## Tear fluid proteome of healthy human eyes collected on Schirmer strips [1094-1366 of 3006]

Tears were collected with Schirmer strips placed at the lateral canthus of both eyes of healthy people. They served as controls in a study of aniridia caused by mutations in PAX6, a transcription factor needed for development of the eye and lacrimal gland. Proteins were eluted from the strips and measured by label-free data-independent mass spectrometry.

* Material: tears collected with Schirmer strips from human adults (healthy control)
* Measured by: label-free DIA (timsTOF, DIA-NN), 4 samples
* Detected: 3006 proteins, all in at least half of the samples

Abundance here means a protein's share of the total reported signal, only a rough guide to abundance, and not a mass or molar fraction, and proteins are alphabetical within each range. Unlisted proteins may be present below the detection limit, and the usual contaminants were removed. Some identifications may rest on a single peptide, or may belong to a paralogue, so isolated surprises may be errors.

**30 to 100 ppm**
* ABCE1 (ATP-binding cassette sub-family E member 1) [P61221]
* ADAM10 (Disintegrin and metalloproteinase domain-containing protein 10) [O14672]
* ADI1 (Acireductone dioxygenase) [Q9BV57]
* AGL (Glycogen debranching enzyme) [P35573]
* AGRN (Agrin) [O00468]
* AKR1B1 (Aldo-keto reductase family 1 member B1) [P15121]
* ALDH1L1 (Cytosolic 10-formyltetrahydrofolate dehydrogenase) [O75891]
* ANXA8L1 (Annexin A8-like protein 1) [Q5VT79]
* AP2A1 (AP-2 complex subunit alpha-1) [O95782]
* AP2M1 (AP-2 complex subunit mu) [Q96CW1]
* APEX1 (DNA repair nuclease/redox regulator APEX1) [P27695]
* APOB (Apolipoprotein B-100) [P04114]
* APOE (Apolipoprotein E) [P02649]
* APOL1 (Apolipoprotein L1) [O14791]
* APOM (Apolipoprotein M) [O95445]
* ARHGAP1 (Rho GTPase-activating protein 1) [Q07960]
* ARRB1 (Beta-arrestin-1) [P49407]
* ASL (Argininosuccinate lyase) [P04424]
* ATG3 (Ubiquitin-like-conjugating enzyme ATG3) [Q9NT62]
* ATG7 (Ubiquitin-like modifier-activating enzyme ATG7) [O95352]
* ATP6V1C1 (V-type proton ATPase subunit C 1) [P21283]
* ATP6V1H (V-type proton ATPase subunit H) [Q9UI12]
* B3GAT3 (Galactosylgalactosylxylosylprotein 3-beta-glucuronosyltransferase 3) [O94766]
* B4GAT1 (Beta-1,4-glucuronyltransferase 1) [O43505]
* BAX (Apoptosis regulator BAX) [Q07812]
* BBOX1 (Gamma-butyrobetaine dioxygenase) [O75936]
* BID (BH3-interacting domain death agonist) [P55957]
* C1GALT1C1 (C1GALT1-specific chaperone 1) [Q96EU7]
* C1R (Complement C1r subcomponent) [P00736]
* CA2 (Carbonic anhydrase 2) [P00918]
* CAB39L (Calcium-binding protein 39-like) [Q9H9S4]
* CAT (Catalase) [P04040]
* CD82 (CD82 antigen) [P27701]
* CFHR1 (Complement factor H-related protein 1) [Q03591]
* CHI3L1 (Chitinase-3-like protein 1) [P36222]
* CHL1 (Neural cell adhesion molecule L1-like protein) [O00533]
* CHMP3 (Charged multivesicular body protein 3) [Q9Y3E7]
* CHMP5 (Charged multivesicular body protein 5) [Q9NZZ3]
* CIAPIN1 (Anamorsin) [Q6FI81]
* CLIC3 (Chloride intracellular channel protein 3) [O95833]
* CNN2 (Calponin-2) [Q99439]
* COPG1 (Coatomer subunit gamma-1) [Q9Y678]
* COPS4 (COP9 signalosome complex subunit 4) [Q9BT78]
* COPZ1 (Coatomer subunit zeta-1) [P61923]
* CORO1A (Coronin-1A) [P31146]
* CPNE3 (Copine-3) [O75131]
* CRK (Adapter molecule crk) [P46108]
* CRYL1 (Lambda-crystallin homolog) [Q9Y2S2]
* CS (Citrate synthase, mitochondrial) [O75390]
* CSDE1 (Cold shock domain-containing protein E1) [O75534]
* CSK (Tyrosine-protein kinase CSK) [P41240]
* CST6 (Cystatin-M) [Q15828]
* CYB5R2 (NADH-cytochrome b5 reductase 2) [Q6BCY4]
* CYTH2 (Cytohesin-2) [Q99418]
* DCTN1 (Dynactin subunit 1) [Q14203]
* DCTN3 (Dynactin subunit 3) [O75935]
* DDAH1 (N(G),N(G)-dimethylarginine dimethylaminohydrolase 1) [O94760]
* DDB1 (DNA damage-binding protein 1) [Q16531]
* DDI2 (Protein DDI1 homolog 2) [Q5TDH0]
* DDR1 (Epithelial discoidin domain-containing receptor 1) [Q08345]
* DDX19B (ATP-dependent RNA helicase DDX19B) [Q9UMR2]
* DERA (Deoxyribose-phosphate aldolase) [Q9Y315]
* DIAPH1 (Protein diaphanous homolog 1) [O60610]
* DNM2 (Dynamin-2) [P50570]
* DSG2 (Desmoglein-2) [Q14126]
* DUSP23 (Dual specificity protein phosphatase 23) [Q9BVJ7]
* DYNC1H1 (Cytoplasmic dynein 1 heavy chain 1) [Q14204]
* EDN3 (Endothelin-3) [P14138]
* EFEMP2 (EGF-containing fibulin-like extracellular matrix protein 2) [O95967]
* EHD1 (EH domain-containing protein 1) [Q9H4M9]
* EIF2S1 (Eukaryotic translation initiation factor 2 subunit 1) [P05198]
* EIF3A (Eukaryotic translation initiation factor 3 subunit A) [Q14152]
* EIF3B (Eukaryotic translation initiation factor 3 subunit B) [P55884]
* EIF3CL (Eukaryotic translation initiation factor 3 subunit C-like protein) [B5ME19]
* EIF3E (Eukaryotic translation initiation factor 3 subunit E) [P60228]
* EIF3K (Eukaryotic translation initiation factor 3 subunit K) [Q9UBQ5]
* EIF3L (Eukaryotic translation initiation factor 3 subunit L) [Q9Y262]
* EIF4B (Eukaryotic translation initiation factor 4B) [P23588]
* EIF4G1 (Eukaryotic translation initiation factor 4 gamma 1) [Q04637]
* EIF5 (Eukaryotic translation initiation factor 5) [P55010]
* ELOC (Elongin-C) [Q15369]
* EML4 (Echinoderm microtubule-associated protein-like 4) [Q9HC35]
* ENSA (Alpha-endosulfine) [O43768]
* EPHX2 (Bifunctional epoxide hydrolase 2) [P34913]
* EPS8L1 (Epidermal growth factor receptor kinase substrate 8-like protein 1) [Q8TE68]
* ERICH5 (Glutamate-rich protein 5) [Q6P6B1]
* F13B (Coagulation factor XIII B chain) [P05160]
* FAH (Fumarylacetoacetase) [P16930]
* FASN (Fatty acid synthase) [P49327]
* FASTK (Fas-activated serine/threonine kinase) [Q14296]
* FNTA (Protein farnesyltransferase/geranylgeranyltransferase type-1 subunit alpha) [P49354]
* FSTL1 (Follistatin-related protein 1) [Q12841]
* GAS6 (Growth arrest-specific protein 6) [Q14393]
* GBA1 (Lysosomal acid glucosylceramidase) [P04062]
* GET3 (ATPase GET3) [O43681]
* GGH (Gamma-glutamyl hydrolase) [Q92820]
* GIPC1 (PDZ domain-containing protein GIPC1) [O14908]
* GLRX3 (Glutaredoxin-3) [O76003]
* GMFB (Glia maturation factor beta) [P60983]
* GNG12 (Guanine nucleotide-binding protein G(I)/G(S)/G(O) subunit gamma-12) [Q9UBI6]
* GPRC5C (G-protein coupled receptor family C group 5 member C) [Q9NQ84]
* GRB2 (Growth factor receptor-bound protein 2) [P62993]
* GSDMD (Gasdermin-D) [P57764]
* H1-4 (Histone H1.4) [P10412]
* H3C1 (Histone H3.1) [P68431]
* HABP2 (Factor VII-activating protease) [Q14520]
* HADH (Hydroxyacyl-coenzyme A dehydrogenase, mitochondrial) [Q16836]
* HBB (Hemoglobin subunit beta) [P68871]
* HEBP1 (Heme-binding protein 1) [Q9NRV9]
* HNRNPM (Heterogeneous nuclear ribonucleoprotein M) [P52272]
* HPR (Haptoglobin-related protein) [P00739]
* HPRT1 (Hypoxanthine-guanine phosphoribosyltransferase) [P00492]
* HS3ST3B1 (Heparan sulfate glucosamine 3-O-sulfotransferase 3B1) [Q9Y662]
* IDE (Insulin-degrading enzyme) [P14735]
* IFIT1 (Antiviral innate immune response effector IFIT1) [P09914]
* IGFBP3 (Insulin-like growth factor-binding protein 3) [P17936]
* IGFBP7 (Insulin-like growth factor-binding protein 7) [Q16270]
* IGHV1-8 (Immunoglobulin heavy variable 1-8) [P0DP01]
* IGHV3-23 (Immunoglobulin heavy variable 3-23) [P01764]
* IGKV1-16 (Immunoglobulin kappa variable 1-16) [P04430]
* IGKV1D-16 (Immunoglobulin kappa variable 1D-16) [P01601]
* IGKV2-40 (Immunoglobulin kappa variable 2-40) [A0A087WW87]
* IGKV6D-21 (Immunoglobulin kappa variable 6D-21) [A0A0A0MT36]
* IGLV3-1 (Immunoglobulin lambda variable 3-1) [P01715]
* INPP1 (Inositol polyphosphate 1-phosphatase) [P49441]
* INTS1 (Integrator complex subunit 1) [Q8N201]
* ITGAM (Integrin alpha-M) [P11215]
* JPT2 (Jupiter microtubule associated homolog 2) [Q9H910]
* KARS1 (Lysine--tRNA ligase) [Q15046]
* KIF5B (Kinesin-1 heavy chain) [P33176]
* KLK11 (Kallikrein-11) [Q9UBX7]
* KRT7 (Keratin, type II cytoskeletal 7) [P08729]
* LGALS9 (Galectin-9) [O00182]
* LGMN (Legumain) [Q99538]
* LHX4 (LIM/homeobox protein Lhx4) [Q969G2]
* LIMA1 (LIM domain and actin-binding protein 1) [Q9UHB6]
* LMAN2 (Vesicular integral-membrane protein VIP36) [Q12907]
* LPP (Lipoma-preferred partner) [Q93052]
* LRRC47 (Leucine-rich repeat-containing protein 47) [Q8N1G4]
* LRRK1 (Leucine-rich repeat serine/threonine-protein kinase 1) [Q38SD2]
* LYPLAL1 (Lysophospholipase-like protein 1) [Q5VWZ2]
* MAN1A1 (Mannosyl-oligosaccharide 1,2-alpha-mannosidase IA) [P33908]
* MAPK14 (Mitogen-activated protein kinase 14) [Q16539]
* MAPRE1 (Microtubule-associated protein RP/EB family member 1) [Q15691]
* MAST1 (Microtubule-associated serine/threonine-protein kinase 1) [Q9Y2H9]
* MCTS1 (Malignant T-cell-amplified sequence 1) [Q9ULC4]
* MDH2 (Malate dehydrogenase, mitochondrial) [P40926]
* ME1 (NADP-dependent malic enzyme) [P48163]
* MGLL (Monoglyceride lipase) [Q99685]
* MINPP1 (Multiple inositol polyphosphate phosphatase 1) [Q9UNW1]
* MYLK (Myosin light chain kinase, smooth muscle) [Q15746]
* NAGLU (Alpha-N-acetylglucosaminidase) [P54802]
* NCKAP1 (Nck-associated protein 1) [Q9Y2A7]
* NDRG1 (Protein NDRG1) [Q92597]
* NEDD8 (Ubiquitin-like protein NEDD8) [Q15843]
* NEU2 (Sialidase-2) [Q9Y3R4]
* NHLRC2 (NHL repeat-containing protein 2) [Q8NBF2]
* NIBAN1 (Protein Niban 1) [Q9BZQ8]
* NIF3L1 (NIF3-like protein 1) [Q9GZT8]
* NIT2 (Omega-amidase NIT2) [Q9NQR4]
* NMI (N-myc-interactor) [Q13287]
* NPM1 (Nucleophosmin) [P06748]
* NT5C3A (Cytosolic 5'-nucleotidase 3A) [Q9H0P0]
* NUCKS1 (Nuclear ubiquitous casein and cyclin-dependent kinase substrate 1) [Q9H1E3]
* NUDC (Nuclear migration protein nudC) [Q9Y266]
* NXN (Nucleoredoxin) [Q6DKJ4]
* OSTF1 (Osteoclast-stimulating factor 1) [Q92882]
* PACSIN2 (Protein kinase C and casein kinase substrate in neurons protein 2) [Q9UNF0]
* PBDC1 (Protein PBDC1) [Q9BVG4]
* PDAP1 (28 kDa heat- and acid-stable phosphoprotein) [Q13442]
* PDCD6 (Programmed cell death protein 6) [O75340]
* PDXDC1 (Pyridoxal-dependent decarboxylase domain-containing protein 1) [Q6P996]
* PFDN1 (Prefoldin subunit 1) [O60925]
* PFDN6 (Prefoldin subunit 6) [O15212]
* PHYHD1 (Phytanoyl-CoA dioxygenase domain-containing protein 1) [Q5SRE7]
* PIP4K2C (Phosphatidylinositol 5-phosphate 4-kinase type-2 gamma) [Q8TBX8]
* PITHD1 (PITH domain-containing protein 1) [Q9GZP4]
* PLEKHO2 (Pleckstrin homology domain-containing family O member 2) [Q8TD55]
* PNPO (Pyridoxine-5'-phosphate oxidase) [Q9NVS9]
* PPIL1 (Peptidyl-prolyl cis-trans isomerase-like 1) [Q9Y3C6]
* PPIP5K2 (Inositol hexakisphosphate and diphosphoinositol-pentakisphosphate kinase 2) [O43314]
* PPL (Periplakin) [O60437]
* PPM1B (Protein phosphatase 1B) [O75688]
* PPM1L (Protein phosphatase 1L) [Q5SGD2]
* PPP1CA (Serine/threonine-protein phosphatase PP1-alpha catalytic subunit) [P62136]
* PPP3CA (Protein phosphatase 3 catalytic subunit alpha) [Q08209]
* PRKAG1 (5'-AMP-activated protein kinase subunit gamma-1) [P54619]
* PRPF19 (Pre-mRNA-processing factor 19) [Q9UMS4]
* PRPF8 (Pre-mRNA-processing-splicing factor 8) [Q6P2Q9]
* PRSS22 (Brain-specific serine protease 4) [Q9GZN4]
* PRTN3 (Myeloblastin) [P24158]
* PSAPL1 (Proactivator polypeptide-like 1) [Q6NUJ1]
* PSAT1 (Phosphoserine aminotransferase) [Q9Y617]
* PSMB10 (Proteasome subunit beta type-10) [P40306]
* PSMB7 (Proteasome subunit beta type-7) [Q99436]
* PSMD1 (26S proteasome non-ATPase regulatory subunit 1) [Q99460]
* PSMD14 (26S proteasome non-ATPase regulatory subunit 14) [O00487]
* PSMD4 (26S proteasome non-ATPase regulatory subunit 4) [P55036]
* PSMD6 (26S proteasome non-ATPase regulatory subunit 6) [Q15008]
* PSMD7 (26S proteasome non-ATPase regulatory subunit 7) [P51665]
* PSMD8 (26S proteasome non-ATPase regulatory subunit 8) [P48556]
* PSMD9 (26S proteasome non-ATPase regulatory subunit 9) [O00233]
* PTER (N-acetyltaurine hydrolase) [Q96BW5]
* PTGR2 (Prostaglandin reductase 2) [Q8N8N7]
* PTMS (Parathymosin) [P20962]
* PTPN11 (Tyrosine-protein phosphatase non-receptor type 11) [Q06124]
* PUDP (Pseudouridine-5'-phosphatase) [Q08623]
* QARS1 (Glutamine--tRNA ligase) [P47897]
* QDPR (Dihydropteridine reductase) [P09417]
* RAB27B (Ras-related protein Rab-27B) [O00194]
* RABGGTA (Geranylgeranyl transferase type-2 subunit alpha) [Q92696]
* RABGGTB (Geranylgeranyl transferase type-2 subunit beta) [P53611]
* RALB (Ras-related protein Ral-B) [P11234]
* RBM3 (RNA-binding protein 3) [P98179]
* RBX1 (E3 ubiquitin-protein ligase RBX1) [P62877]
* RDX (Radixin) [P35241]
* RIPK1 (Receptor-interacting serine/threonine-protein kinase 1) [Q13546]
* RPA2 (Replication protein A 32 kDa subunit) [P15927]
* RPL18A (Large ribosomal subunit protein eL20) [Q02543]
* RPL21 (Large ribosomal subunit protein eL21) [P46778]
* RPL24 (Large ribosomal subunit protein eL24) [P83731]
* RPL34 (Large ribosomal subunit protein eL34) [P49207]
* RPL7A (Large ribosomal subunit protein eL8) [P62424]
* RPL9 (Large ribosomal subunit protein uL6) [P32969]
* RPS24 (Small ribosomal subunit protein eS24) [P62847]
* RPS29 (Small ribosomal subunit protein uS14) [P62273]
* RPS5 (Small ribosomal subunit protein uS7) [P46782]
* RTCB (RNA-splicing ligase RtcB homolog) [Q9Y3I0]
* SBDS (Ribosome maturation protein SBDS) [Q9Y3A5]
* SCRG1 (Scrapie-responsive protein 1) [O75711]
* SEC23B (Protein transport protein Sec23B) [Q15437]
* SEC31A (Protein transport protein Sec31A) [O94979]
* SEPHS1 (Selenide, water dikinase 1) [P49903]
* SEPTIN9 (Septin-9) [Q9UHD8]
* SIRPA (Tyrosine-protein phosphatase non-receptor type substrate 1) [P78324]
* SLIT3 (Slit homolog 3 protein) [O75094]
* SLK (STE20-like serine/threonine-protein kinase) [Q9H2G2]
* SND1 (Staphylococcal nuclease domain-containing protein 1) [Q7KZF4]
* SNX12 (Sorting nexin-12) [Q9UMY4]
* SNX5 (Sorting nexin-5) [Q9Y5X3]
* SNX6 (Sorting nexin-6) [Q9UNH7]
* SORT1 (Sortilin) [Q99523]
* SPCS3 (Signal peptidase complex subunit 3) [P61009]
* SRI (Sorcin) [P30626]
* STK26 (Serine/threonine-protein kinase 26) [Q9P289]
* STK38 (Serine/threonine-protein kinase 38) [Q15208]
* STK39 (STE20/SPS1-related proline-alanine-rich protein kinase) [Q9UEW8]
* STRAP (Serine-threonine kinase receptor-associated protein) [Q9Y3F4]
* SUB1 (Activated RNA polymerase II transcriptional coactivator p15) [P53999]
* SULT1A1 (Sulfotransferase 1A1) [P50225]
* SWAP70 (Switch-associated protein 70) [Q9UH65]
* TACSTD2 (Tumor-associated calcium signal transducer 2) [P09758]
* TIMP2 (Metalloproteinase inhibitor 2) [P16035]
* TLN1 (Talin-1) [Q9Y490]
* TLR2 (Toll-like receptor 2) [O60603]
* TMSB10 (Thymosin beta-10) [P63313]
* TOR1B (Torsin-1B) [O14657]
* TPMT (Thiopurine S-methyltransferase) [P51580]
* TRIM29 (Tripartite motif-containing protein 29) [Q14134]
* TSNAX (Translin-associated protein X) [Q99598]
* TXNDC5 (Thioredoxin domain-containing protein 5) [Q8NBS9]
* UAP1 (UDP-N-acetylhexosamine pyrophosphorylase) [Q16222]
* UBA5 (Ubiquitin-like modifier-activating enzyme 5) [Q9GZZ9]
* UBA6 (Ubiquitin-like modifier-activating enzyme 6) [A0AVT1]
* UBE2L6 (Ubiquitin/ISG15-conjugating enzyme E2 L6) [O14933]
* UBE2M (NEDD8-conjugating enzyme Ubc12) [P61081]
* UBE2V2 (Ubiquitin-conjugating enzyme E2 variant 2) [Q15819]
* UFM1 (Ubiquitin-fold modifier 1) [P61960]
* USO1 (General vesicular transport factor p115) [O60763]
* VAT1 (Synaptic vesicle membrane protein VAT-1 homolog) [Q99536]
* VPS29 (Vacuolar protein sorting-associated protein 29) [Q9UBQ0]
* VPS36 (Vacuolar protein-sorting-associated protein 36) [Q86VN1]
* XPO1 (Exportin-1) [O14980]